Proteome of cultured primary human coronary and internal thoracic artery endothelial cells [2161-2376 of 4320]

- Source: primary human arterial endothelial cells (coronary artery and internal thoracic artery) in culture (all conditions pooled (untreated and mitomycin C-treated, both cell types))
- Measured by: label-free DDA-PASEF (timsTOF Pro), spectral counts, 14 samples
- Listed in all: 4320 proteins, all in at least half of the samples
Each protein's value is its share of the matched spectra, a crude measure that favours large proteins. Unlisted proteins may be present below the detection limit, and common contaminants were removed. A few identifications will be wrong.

- PSIP1 – PC4 and SFRS1-interacting protein | 0.011%
- UQCRQ – Cytochrome b-c1 complex subunit 8 | 0.011%
- GUK1 – Guanylate kinase | 0.011%, found in 13 of 14
- SHC1 – SHC-transforming protein 1 | 0.011%
- RPF2 – Ribosome production factor 2 homolog | 0.011%, found in 12 of 14
- NID1 – Nidogen-1 | 0.011%, found in 13 of 14
- MRI1 – Methylthioribose-1-phosphate isomerase | 0.011%
- DAPK3 – Death-associated protein kinase 3 | 0.011%
- DYNLT1 – Dynein light chain Tctex-type 1 | 0.011%
- MOB1B – MOB kinase activator 1B | 0.011%
- NUP50 – Nuclear pore complex protein Nup50 | 0.011%, found in 13 of 14
- TCOF1 – Treacle protein | 0.011%
- MYCT1 – Myc target protein 1 | 0.011%
- CLPTM1 – Putative lipid scramblase CLPTM1 | 0.011%
- COPS7B – COP9 signalosome complex subunit 7b | 0.011%
- SRP19 – Signal recognition particle 19 kDa protein | 0.011%
- HSPBP1 – Hsp70-binding protein 1 | 0.011%
- ELP1 – Elongator complex protein 1 | 0.011%, found in 13 of 14
- PIK3R4 – Phosphoinositide 3-kinase regulatory subunit 4 | 0.011%, found in 13 of 14
- PSMG1 – Proteasome assembly chaperone 1 | 0.011%
- SRGAP2 – SLIT-ROBO Rho GTPase-activating protein 2 | 0.011%, found in 13 of 14
- DUT – Deoxyuridine 5'-triphosphate nucleotidohydrolase, mitochondrial | 0.011%
- ZNF326 – DBIRD complex subunit ZNF326 | 0.011%, found in 13 of 14
- PPIL1 – Peptidyl-prolyl cis-trans isomerase-like 1 | 0.011%
- SLTM – SAFB-like transcription modulator | 0.011%
- GYS1 – Glycogen [starch] synthase, muscle | 0.011%
- SON – Protein SON | 0.011%
- MRPS23 – Small ribosomal subunit protein mS23 | 0.011%
- NCOA5 – Nuclear receptor coactivator 5 | 0.011%
- SEPTIN8 – Septin-8 | 0.011%, found in 13 of 14
- MPHOSPH10 – U3 small nucleolar ribonucleoprotein protein MPP10 | 0.011%, found in 13 of 14
- LTBP2 – Latent-transforming growth factor beta-binding protein 2 | 0.011%
- MRPL49 – Large ribosomal subunit protein mL49 | 0.011%
- MRPL21 – Large ribosomal subunit protein bL21m | 0.011%
- MTCH1 – Mitochondrial carrier homolog 1 | 0.011%
- EXOC6 – Exocyst complex component 6 | 0.011%, found in 13 of 14
- RHOT2 – Mitochondrial Rho GTPase 2 | 0.011%, found in 13 of 14
- TRIM22 – E3 ubiquitin-protein ligase TRIM22 | 0.011%
- VPS45 – Vacuolar protein sorting-associated protein 45 | 0.011%, found in 12 of 14
- NDUFAB1 – Acyl carrier protein, mitochondrial | 0.011%, found in 13 of 14
- SPCS3 – Signal peptidase complex subunit 3 | 0.011%
- NOC3L – Nucleolar complex protein 3 homolog | 0.011%, found in 12 of 14
- SNCG – Gamma-synuclein | 0.011%
- PPP6R3 – Serine/threonine-protein phosphatase 6 regulatory subunit 3 | 0.011%, found in 12 of 14
- PHF5A – PHD finger-like domain-containing protein 5A | 0.011%
- DOCK1 – Dedicator of cytokinesis protein 1 | 0.011%, found in 13 of 14
- ATP2C1 – Calcium-transporting ATPase type 2C member 1 | 0.011%
- PFDN1 – Prefoldin subunit 1 | 0.011%
- MVD – Diphosphomevalonate decarboxylase | 0.011%
- FHIP2A – FHF complex subunit HOOK interacting protein 2A | 0.011%
- CTSA – Lysosomal protective protein | 0.011%
- DENR – Density-regulated protein | 0.011%
- ZFPL1 – Zinc finger protein-like 1 | 0.011%
- FYCO1 – FYVE and coiled-coil domain-containing protein 1 | 0.011%, found in 13 of 14
- MCMBP – Mini-chromosome maintenance complex-binding protein | 0.011%
- ARL2 – ADP-ribosylation factor-like protein 2 | 0.011%
- STRN4 – Striatin-4 | 0.011%, found in 13 of 14
- DHCR7 – 7-dehydrocholesterol reductase | 0.011%
- LAMP2 – Lysosome-associated membrane glycoprotein 2 | 0.011%
- RPA3 – Replication protein A 14 kDa subunit | 0.011%
- GLIPR2 – Golgi-associated plant pathogenesis-related protein 1 | 0.011%
- TOMM22 – Mitochondrial import receptor subunit TOM22 homolog | 0.011%
- WWTR1 – WW domain-containing transcription regulator protein 1 | 0.011%
- MBNL1 – Muscleblind-like protein 1 | 0.011%
- ARFGAP1 – ADP-ribosylation factor GTPase-activating protein 1 | 0.011%
- TM9SF3 – Transmembrane 9 superfamily member 3 | 0.011%
- CPNE2 – Copine-2 | 0.011%, found in 13 of 14
- BST1 – ADP-ribosyl cyclase/cyclic ADP-ribose hydrolase 2 | 0.011%
- PARVB – Beta-parvin | 0.011%
- TOR1AIP2 – Torsin-1A-interacting protein 2 | 0.011%
- AIDA – Axin interactor, dorsalization-associated protein | 0.011%, found in 13 of 14
- PBDC1 – Protein PBDC1 | 0.011%
- TSPO – Translocator protein | 0.011%
- PRPF3 – U4/U6 small nuclear ribonucleoprotein Prp3 | 0.011%, found in 13 of 14
- GTPBP1 – GTP-binding protein 1 | 0.011%, found in 13 of 14
- ACOT2 – Acyl-coenzyme A thioesterase 2, mitochondrial | 0.011%, found in 13 of 14
- NUP37 – Nucleoporin Nup37 | 0.011%, found in 13 of 14
- NDUFS7 – NADH dehydrogenase [ubiquinone] iron-sulfur protein 7, mitochondrial | 0.011%
- SRPX – Sushi repeat-containing protein SRPX | 0.011%
- F2R – Proteinase-activated receptor 1 | 0.011%, found in 13 of 14
- MYADM – Myeloid-associated differentiation marker | 0.011%
- SCYL2 – SCY1-like protein 2 | 0.011%, found in 12 of 14
- CDC42 – Cell division control protein 42 homolog | 0.011%
- DGKA – Diacylglycerol kinase alpha | 0.011%
- PRKD2 – Serine/threonine-protein kinase D2 | 0.011%, found in 12 of 14
- DDX56 – Probable ATP-dependent RNA helicase DDX56 | 0.011%, found in 13 of 14
- BID – BH3-interacting domain death agonist | 0.011%
- UQCRB – Cytochrome b-c1 complex subunit 7 | 0.011%
- ATP5PF – ATP synthase peripheral stalk subunit F6, mitochondrial | 0.011%
- PVR – Poliovirus receptor | 0.011%
- CPSF3 – Cleavage and polyadenylation specificity factor subunit 3 | 0.011%, found in 13 of 14
- TTYH3 – Protein tweety homolog 3 | 0.01%
- OSGEP – tRNA N6-adenosine threonylcarbamoyltransferase | 0.01%
- UBTF – Nucleolar transcription factor 1 | 0.01%, found in 11 of 14
- NMD3 – 60S ribosomal export protein NMD3 | 0.01%
- ITM2B – Integral membrane protein 2B | 0.01%
- GAK – Cyclin-G-associated kinase | 0.01%, found in 11 of 14
- NHERF1 – Na(+)/H(+) exchange regulatory cofactor NHE-RF1 | 0.01%
- EPHB2 – Ephrin type-B receptor 2 | 0.01%, found in 13 of 14
- SEC62 – Translocation protein SEC62 | 0.01%
- DPM1 – Dolichol-phosphate mannosyltransferase subunit 1 | 0.01%
- ACSS2 – Acetyl-coenzyme A synthetase, cytoplasmic | 0.01%, found in 13 of 14
- ATXN2 – Ataxin-2 | 0.01%, found in 13 of 14
- POLR2C – DNA-directed RNA polymerase II subunit RPB3 | 0.01%
- SLC12A4 – Solute carrier family 12 member 4 | 0.01%
- PGRMC1 – Membrane-associated progesterone receptor component 1 | 0.01%
- ATP5MF – ATP synthase F(0) complex subunit f, mitochondrial | 0.01%
- MAP7D1 – MAP7 domain-containing protein 1 | 0.01%
- RAE1 – mRNA export factor RAE1 | 0.01%
- CLPP – ATP-dependent Clp protease proteolytic subunit, mitochondrial | 0.01%
- MYD88 – Myeloid differentiation primary response protein MyD88 | 0.01%, found in 13 of 14
- DHX16 – Pre-mRNA-splicing factor ATP-dependent RNA helicase DHX16 | 0.01%
- ENOPH1 – Enolase-phosphatase E1 | 0.01%
- THOC6 – THO complex subunit 6 | 0.01%
- PURA – Transcriptional activator protein Pur-alpha | 0.01%
- SLC12A7 – Solute carrier family 12 member 7 | 0.01%, found in 13 of 14
- ATG3 – Ubiquitin-like-conjugating enzyme ATG3 | 0.01%
- SDF2L1 – Stromal cell-derived factor 2-like protein 1 | 0.01%
- NIPSNAP3A – Protein NipSnap homolog 3A | 0.01%
- PFDN6 – Prefoldin subunit 6 | 0.01%
- PDCD10 – Programmed cell death protein 10 | 0.01%
- PELO – Protein pelota homolog | 0.01%, found in 13 of 14
- LAMTOR3 – Ragulator complex protein LAMTOR3 | 0.01%
- NUP188 – Nucleoporin NUP188 | 0.01%, found in 12 of 14
- ZC3H7B – Zinc finger CCCH domain-containing protein 7B | 0.01%, found in 13 of 14
- REPS1 – RalBP1-associated Eps domain-containing protein 1 | 0.01%, found in 12 of 14
- GCDH – Glutaryl-CoA dehydrogenase, mitochondrial | 0.01%, found in 13 of 14
- CD151 – CD151 antigen | 0.01%
- CBX5 – Chromobox protein homolog 5 | 0.01%
- L3HYPDH – Trans-3-hydroxy-L-proline dehydratase | 0.01%, found in 13 of 14
- EDC3 – Enhancer of mRNA-decapping protein 3 | 0.01%, found in 13 of 14
- PREX1 – Phosphatidylinositol 3,4,5-trisphosphate-dependent Rac exchanger 1 protein | 0.01%, found in 13 of 14
- ANAPC7 – Anaphase-promoting complex subunit 7 | 0.01%, found in 13 of 14
- RAC2 – Ras-related C3 botulinum toxin substrate 2 | 0.01%
- NEMF – Ribosome quality control complex subunit NEMF | 0.01%
- MYEF2 – Myelin expression factor 2 | 0.01%
- GNG5 – Guanine nucleotide-binding protein G(I)/G(S)/G(O) subunit gamma-5 | 0.01%
- MIA3 – Transport and Golgi organization protein 1 homolog | 0.01%, found in 13 of 14
- CSTF1 – Cleavage stimulation factor subunit 1 | 0.01%
- LRBA – Lipopolysaccharide-responsive and beige-like anchor protein | 0.01%
- GNG12 – Guanine nucleotide-binding protein G(I)/G(S)/G(O) subunit gamma-12 | 0.01%
- FKBP8 – Peptidyl-prolyl cis-trans isomerase FKBP8 | 0.01%
- DCAF8 – DDB1- and CUL4-associated factor 8 | 0.01%, found in 12 of 14
- PRPS2 – Ribose-phosphate pyrophosphokinase 2 | 0.01%
- LSM8 – U6 snRNA-associated Sm-like protein LSm8 | 0.01%
- CYCS – Cytochrome c | 0.01%
- PALLD – Palladin | 0.01%, found in 13 of 14
- RAB3B – Ras-related protein Rab-3B | 0.01%
- B2M – Beta-2-microglobulin | 0.01%
- PPP4C – Serine/threonine-protein phosphatase 4 catalytic subunit | 0.01%
- EXOSC9 – Exosome complex component RRP45 | 0.01%
- PSMF1 – Proteasome inhibitor PI31 subunit | 0.01%, found in 13 of 14
- YARS2 – Tyrosine--tRNA ligase, mitochondrial | 0.01%, found in 13 of 14
- ARHGEF15 – Rho guanine nucleotide exchange factor 15 | 0.01%, found in 12 of 14
- RABGAP1 – Rab GTPase-activating protein 1 | 0.01%, found in 13 of 14
- TBRG4 – FAST kinase domain-containing protein 4 | 0.0099%, found in 13 of 14
- COMMD4 – COMM domain-containing protein 4 | 0.0099%, found in 13 of 14
- LANCL2 – LanC-like protein 2 | 0.0099%, found in 13 of 14
- EML4 – Echinoderm microtubule-associated protein-like 4 | 0.0099%, found in 13 of 14
- MRPS16 – Small ribosomal subunit protein bS16m | 0.0099%
- RBM17 – Splicing factor 45 | 0.0099%
- TUBGCP3 – Gamma-tubulin complex component 3 | 0.0099%, found in 13 of 14
- ARFGAP2 – ADP-ribosylation factor GTPase-activating protein 2 | 0.0099%
- NEDD8 – Ubiquitin-like protein NEDD8 | 0.0099%
- JPT1 – Jupiter microtubule associated homolog 1 | 0.0099%
- RMDN3 – Regulator of microtubule dynamics protein 3 | 0.0099%, found in 13 of 14
- PPME1 – Protein phosphatase methylesterase 1 | 0.0099%, found in 13 of 14
- SNU13 – NHP2-like protein 1 | 0.0099%
- RPL22L1 – Ribosomal protein eL22-like | 0.0099%
- POFUT2 – GDP-fucose protein O-fucosyltransferase 2 | 0.0099%, found in 13 of 14
- MVB12A – Multivesicular body subunit 12A | 0.0099%, found in 13 of 14
- ATG4B – Cysteine protease ATG4B | 0.0098%, found in 13 of 14
- UBFD1 – Ubiquitin domain-containing protein UBFD1 | 0.0098%
- THUMPD1 – THUMP domain-containing protein 1 | 0.0098%
- NPTN – Neuroplastin | 0.0098%
- ZNF207 – BUB3-interacting and GLEBS motif-containing protein ZNF207 | 0.0098%
- RAB22A – Ras-related protein Rab-22A | 0.0098%
- NIPSNAP2 – Protein NipSnap homolog 2 | 0.0098%
- TACO1 – Translational activator of cytochrome c oxidase 1 | 0.0098%
- WDR12 – Ribosome biogenesis protein WDR12 | 0.0098%
- PPOX – Protoporphyrinogen oxidase | 0.0098%, found in 13 of 14
- MRPS35 – Small ribosomal subunit protein mS35 | 0.0098%, found in 13 of 14
- CRYZL1 – Quinone oxidoreductase-like protein 1 | 0.0098%
- SNX5 – Sorting nexin-5 | 0.0098%, found in 13 of 14
- RTF1 – RNA polymerase-associated protein RTF1 homolog | 0.0098%, found in 13 of 14
- WDR18 – WD repeat-containing protein 18 | 0.0098%
- CLIP2 – CAP-Gly domain-containing linker protein 2 | 0.0098%, found in 13 of 14
- AQR – RNA helicase aquarius | 0.0098%, found in 12 of 14
- RAB11FIP5 – Rab11 family-interacting protein 5 | 0.0097%, found in 11 of 14
- NDUFB9 – NADH dehydrogenase [ubiquinone] 1 beta subcomplex subunit 9 | 0.0097%
- NTAN1 – Protein N-terminal asparagine amidohydrolase | 0.0097%, found in 12 of 14
- MLST8 – Target of rapamycin complex subunit LST8 | 0.0097%, found in 13 of 14
- UBE4B – Ubiquitin conjugation factor E4 B | 0.0097%, found in 11 of 14
- BAG5 – BAG family molecular chaperone regulator 5 | 0.0097%, found in 12 of 14
- CASP4 – Caspase-4 | 0.0097%
- NUDT2 – Bis(5'-nucleosyl)-tetraphosphatase [asymmetrical] | 0.0097%
- CFAP20 – Cilia- and flagella-associated protein 20 | 0.0097%
- WBP11 – WW domain-binding protein 11 | 0.0097%
- DHX38 – Pre-mRNA-splicing factor ATP-dependent RNA helicase PRP16 | 0.0097%, found in 13 of 14
- GPAA1 – GPI-anchor transamidase component GPAA1 | 0.0097%, found in 13 of 14
- CNPY3 – Protein canopy homolog 3 | 0.0097%
- NDUFA12 – NADH dehydrogenase [ubiquinone] 1 alpha subcomplex subunit 12 | 0.0097%
- ABHD14B – Putative protein-lysine deacylase ABHD14B | 0.0096%
- ATP6V0A1 – V-type proton ATPase 116 kDa subunit a 1 | 0.0096%
- ATP5ME – ATP synthase F(0) complex subunit e, mitochondrial | 0.0096%
- COX5A – Cytochrome c oxidase subunit 5A, mitochondrial | 0.0096%
- DDRGK1 – DDRGK domain-containing protein 1 | 0.0096%, found in 13 of 14
- YTHDF2 – YTH domain-containing family protein 2 | 0.0096%
- AASS – Alpha-aminoadipic semialdehyde synthase, mitochondrial | 0.0096%, found in 13 of 14
- SORBS3 – Vinexin | 0.0096%
- NDUFS5 – NADH dehydrogenase [ubiquinone] iron-sulfur protein 5 | 0.0096%
- PMVK – Phosphomevalonate kinase | 0.0096%
- CLPB – Mitochondrial disaggregase | 0.0096%, found in 13 of 14
- TOLLIP – Toll-interacting protein | 0.0096%
- SCAMP1 – Secretory carrier-associated membrane protein 1 | 0.0096%
- RBM8A – RNA-binding protein 8A | 0.0096%